**Proteins of human umbilical cord blood plasma from newborns**

Plasma was prepared from umbilical cord blood collected at birth from human neonates. The babies were either growth-restricted in the womb (intrauterine growth restriction) or of appropriate size for gestational age. Cord blood reflects the fetal circulation at delivery. Proteins were digested and identified by mass spectrometry without depleting the most abundant plasma proteins.

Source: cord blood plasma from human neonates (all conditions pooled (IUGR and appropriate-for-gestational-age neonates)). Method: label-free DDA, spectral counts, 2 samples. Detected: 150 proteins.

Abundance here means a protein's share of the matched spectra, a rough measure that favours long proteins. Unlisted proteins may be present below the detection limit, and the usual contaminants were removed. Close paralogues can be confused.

| gene name | accession | protein name | amount (%) |
| --- | --- | --- | --- |
| ALB | P02768 | Albumin | 16 |
| A2M | P01023 | Alpha-2-macroglobulin | 8.8 |
| C3 | P01024 | Complement C3 | 7.1 |
| FGB | P02675 | Fibrinogen beta chain | 4.2 |
| APOA1 | P02647 | Apolipoprotein A-I | 4.2 |
| SERPINA1 | P01009 | Alpha-1-antitrypsin | 4.2 |
| TF | P02787 | Serotransferrin | 4.1 |
| FGA | P02671 | Fibrinogen alpha chain | 4.1 |
| P0DOX5 | P0DOX5 | Immunoglobulin gamma-1 heavy chain | 3 |
| APOB | P04114 | Apolipoprotein B-100 | 2.5 |
| FGG | P02679 | Fibrinogen gamma chain | 2.4 |
| C4B | P0C0L5 | Complement C4-B | 1.7 |
| P0DOX7 | P0DOX7 | Immunoglobulin kappa light chain | 1.6 |
| IGHG3 | P01860 | Immunoglobulin heavy constant gamma 3 | 1.3 |
| APOE | P02649 | Apolipoprotein E | 1.2 |
| GC | P02774 | Vitamin D-binding protein | 1.1 |
| ITIH2 | P19823 | Inter-alpha-trypsin inhibitor heavy chain H2 | 0.98 |
| CP | P00450 | Ceruloplasmin | 0.95 |
| CFH | P08603 | Complement factor H | 0.93 |
| FN1 | P02751 | Fibronectin | 0.91 |
| APOA4 | P06727 | Apolipoprotein A-IV | 0.88 |
| CFB | P00751 | Complement factor B | 0.81 |
| SERPINA3 | P01011 | Alpha-1-antichymotrypsin | 0.78 |
| PLG | P00747 | Plasminogen | 0.77 |
| C5 | P01031 | Complement C5 | 0.74 |
| ITIH1 | P19827 | Inter-alpha-trypsin inhibitor heavy chain H1 | 0.7 |
| P0DOX8 | P0DOX8 | Immunoglobulin lambda-1 light chain | 0.7 |
| AHSG | P02765 | Alpha-2-HS-glycoprotein | 0.68 |
| KNG1 | P01042 | Kininogen-1 | 0.68 |
| IGHG4 | P01861 | Immunoglobulin heavy constant gamma 4 | 0.67 |
| SERPINC1 | P01008 | Antithrombin-III | 0.64 |
| GSN | P06396 | Gelsolin | 0.63 |
| AFP | P02771 | Alpha-fetoprotein | 0.63 |
| APOA2 | P02652 | Apolipoprotein A-II | 0.62 |
| HPX | P02790 | Hemopexin | 0.53 |
| AFM | P43652 | Afamin | 0.51 |
| SERPING1 | P05155 | Plasma protease C1 inhibitor | 0.51 |
| AGT | P01019 | Angiotensinogen | 0.48 |
| TTR | P02766 | Transthyretin | 0.48 |
| ITIH4 | Q14624 | Inter-alpha-trypsin inhibitor heavy chain H4 | 0.48 |
| RBP4 | P02753 | Retinol-binding protein 4 | 0.43 |
| HBA1 | P69905 | Hemoglobin subunit alpha | 0.41 |
| VTN | P04004 | Vitronectin | 0.38 |
| APOH | P02749 | Beta-2-glycoprotein 1 | 0.36 |
| SERPINF2 | P08697 | Alpha-2-antiplasmin | 0.36 |
| F2 | P00734 | Prothrombin | 0.36 |
| CLU | P10909 | Clusterin | 0.34 |
| C7 | P10643 | Complement component C7 | 0.33 |
| SERPIND1 | P05546 | Heparin cofactor 2 | 0.32 |
| IGHM | P01871 | Immunoglobulin heavy constant mu | 0.32 |
| HBG2 | P69892 | Hemoglobin subunit gamma-2 | 0.3 |
| IGLC3 | P0DOY3 | Immunoglobulin lambda constant 3 | 0.3 |
| IGHG2 | P01859 | Immunoglobulin heavy constant gamma 2 | 0.3 |
| ITIH3 | Q06033 | Inter-alpha-trypsin inhibitor heavy chain H3 | 0.28 |
| SERPINA7 | P05543 | Thyroxine-binding globulin | 0.28 |
| C1S | P09871 | Complement C1s subcomponent | 0.25 |
| AMBP | P02760 | Protein AMBP | 0.25 |
| AZGP1 | P25311 | Zinc-alpha-2-glycoprotein | 0.24 |
| BASP1 | P80723 | Brain acid soluble protein 1 | 0.24 |
| SERPINF1 | P36955 | Pigment epithelium-derived factor | 0.23 |
| ORM1 | P02763 | Alpha-1-acid glycoprotein 1 | 0.22 |
| A1BG | P04217 | Alpha-1B-glycoprotein | 0.21 |
| PGLYRP2 | Q96PD5 | N-acetylmuramoyl-L-alanine amidase | 0.2 |
| APOC1 | P02654 | Apolipoprotein C-I | 0.19 |
| COL1A1 | P02452 | Collagen alpha-1(I) chain | 0.19 |
| CFI | P05156 | Complement factor I | 0.19 |
| APOC3 | P02656 | Apolipoprotein C-III | 0.18 |
| C4BPA | P04003 | C4b-binding protein alpha chain | 0.18 |
| C6 | P13671 | Complement component C6 | 0.18 |
| ORM2 | P19652 | Alpha-1-acid glycoprotein 2 | 0.17 |
| LUM | P51884 | Lumican | 0.17 |
| C2 | P06681 | Complement C2 | 0.16 |
| LGALS3BP | Q08380 | Galectin-3-binding protein | 0.16 |
| IGKV3-20 | P01619 | Immunoglobulin kappa variable 3-20 | 0.15 |
| APOD | P05090 | Apolipoprotein D | 0.15 |
| TMSB4X | P62328 | Thymosin beta-4 | 0.15 |
| SAA4 | P35542 | Serum amyloid A-4 protein | 0.14 |
| LRG1 | P02750 | Leucine-rich alpha-2-glycoprotein | 0.14 |
| HBB | P68871 | Hemoglobin subunit beta | 0.14 |
| C8A | P07357 | Complement component C8 alpha chain | 0.14 |
| TGOLN2 | O43493 | Trans-Golgi network integral membrane protein 2 | 0.14 |
| IGHV3-7 | P01780 | Immunoglobulin heavy variable 3-7 | 0.14 |
| IGHV6-1 | A0A0B4J1U7 | Immunoglobulin heavy variable 6-1 | 0.14 |
| SERPINA6 | P08185 | Corticosteroid-binding globulin | 0.13 |
| KLKB1 | P03952 | Plasma kallikrein | 0.13 |
| IGKV1-6 | A0A0C4DH72 | Immunoglobulin kappa variable 1-6 | 0.12 |
| PON1 | P27169 | Serum paraoxonase/arylesterase 1 | 0.12 |
| APOC2 | P02655 | Apolipoprotein C-II | 0.12 |
| PROS1 | P07225 | Vitamin K-dependent protein S | 0.12 |
| C1QB | P02746 | Complement C1q subcomponent subunit B | 0.12 |
| ATRN | O75882 | Attractin | 0.11 |
| IGHV3-15 | A0A0B4J1V0 | Immunoglobulin heavy variable 3-15 | 0.11 |
| C1R | P00736 | Complement C1r subcomponent | 0.11 |
| IGHV4-34 | P06331 | Immunoglobulin heavy variable 4-34 | 0.11 |
| FBLN1 | P23142 | Fibulin-1 | 0.11 |
| CPN1 | P15169 | Carboxypeptidase N catalytic chain | 0.11 |
| HP | P00738 | Haptoglobin | 0.11 |
| C1QC | P02747 | Complement C1q subcomponent subunit C | 0.1 |
| H4C1 | P62805 | Histone H4 | 0.095 |
| COL1A2 | P08123 | Collagen alpha-2(I) chain | 0.095 |
| IGHV5-51 | A0A0C4DH38 | Immunoglobulin heavy variable 5-51 | 0.092 |
| APOL1 | O14791 | Apolipoprotein L1 | 0.088 |
| IGHV3-30-5 | P0DP03 | Immunoglobulin heavy variable 3-30-5 | 0.087 |
| SERPINA4 | P29622 | Kallistatin | 0.087 |
| ZYX | Q15942 | Zyxin | 0.085 |
| CDH5 | P33151 | Cadherin-5 | 0.083 |
| GGH | Q92820 | Gamma-glutamyl hydrolase | 0.08 |
| IGKV3D-11 | A0A0A0MRZ8 | Immunoglobulin kappa variable 3D-11 | 0.08 |
| PPBP | P02775 | Platelet basic protein | 0.08 |
| TGFBI | Q15582 | Transforming growth factor-beta-induced protein ig-h3 | 0.08 |
| F5 | P12259 | Coagulation factor V | 0.08 |
| IGKV1-8 | A0A0C4DH67 | Immunoglobulin kappa variable 1-8 | 0.08 |
| F12 | P00748 | Coagulation factor XII | 0.077 |
| P0DOX2 | P0DOX2 | Immunoglobulin alpha-2 heavy chain | 0.077 |
| APCS | P02743 | Serum amyloid P-component | 0.073 |
| IGHV3-35 | A0A0C4DH35 | Probable non-functional immunoglobulin heavy variable 3-35 | 0.068 |
| APOM | O95445 | Apolipoprotein M | 0.068 |
| CFHR1 | Q03591 | Complement factor H-related protein 1 | 0.068 |
| APMAP | Q9HDC9 | Adipocyte plasma membrane-associated protein | 0.065 |
| SERPINA5 | P05154 | Plasma serine protease inhibitor | 0.06 |
| IGHV1-69D | A0A0B4J2H0 | Immunoglobulin heavy variable 1-69D | 0.057 |
| IGLV1-51 | P01701 | Immunoglobulin lambda variable 1-51 | 0.057 |
| IGKV6D-21 | A0A0A0MT36 | Immunoglobulin kappa variable 6D-21 | 0.053 |
| CPN2 | P22792 | Carboxypeptidase N subunit 2 | 0.053 |
| IGKV3D-15 | A0A087WSY6 | Immunoglobulin kappa variable 3D-15 | 0.053 |
| IGLV8-61 | A0A075B6I0 | Immunoglobulin lambda variable 8-61 | 0.053 |
| PTGDS | P41222 | Prostaglandin-H2 D-isomerase | 0.053 |
| FCN3 | O75636 | Ficolin-3 | 0.053 |
| PI16 | Q6UXB8 | Peptidase inhibitor 16 | 0.053 |
| VWF | P04275 | von Willebrand factor | 0.053 |
| IGLV3-10 | A0A075B6K4 | Immunoglobulin lambda variable 3-10 | 0.053 |
| IGLV7-46 | A0A075B6I9 | Immunoglobulin lambda variable 7-46 | 0.053 |
| MST1 | P26927 | Hepatocyte growth factor-like protein | 0.05 |
| TLN1 | Q9Y490 | Talin-1 | 0.047 |
| H2AC1 | Q96QV6 | Histone H2A type 1-A | 0.042 |
| C8B | P07358 | Complement component C8 beta chain | 0.042 |
| F13A1 | P00488 | Coagulation factor XIII A chain | 0.042 |
| HRG | P04196 | Histidine-rich glycoprotein | 0.042 |
| IGKV2D-28 | P01615 | Immunoglobulin kappa variable 2D-28 | 0.042 |
| IGHV1-18 | A0A0C4DH31 | Immunoglobulin heavy variable 1-18 | 0.038 |
| HABP2 | Q14520 | Factor VII-activating protease | 0.038 |
| F10 | P00742 | Coagulation factor X | 0.038 |
| C1RL | Q9NZP8 | Complement C1r subcomponent-like protein | 0.038 |
| IGLV1-47 | P01700 | Immunoglobulin lambda variable 1-47 | 0.038 |
| IGLV3-9 | A0A075B6K5 | Immunoglobulin lambda variable 3-9 | 0.038 |
| IGHV3-49 | A0A0A0MS15 | Immunoglobulin heavy variable 3-49 | 0.038 |
| VASP | P50552 | Vasodilator-stimulated phosphoprotein | 0.038 |
| FLNA | P21333 | Filamin-A | 0.035 |
| GAPDH | P04406 | Glyceraldehyde-3-phosphate dehydrogenase | 0.035 |
| C8G | P07360 | Complement component C8 gamma chain | 0.035 |

Albumin, alpha-2-macroglobulin, complement C3, apolipoproteins, fibrinogen chains and immunoglobulins lead the list, as expected for undepleted plasma. Alpha-fetoprotein ranks well within the top fifty, a hallmark of fetal blood. Hemoglobin alpha is also detected, likely from some blood cell lysis during collection. Values are each protein's share of the spectral counts, not absolute amounts.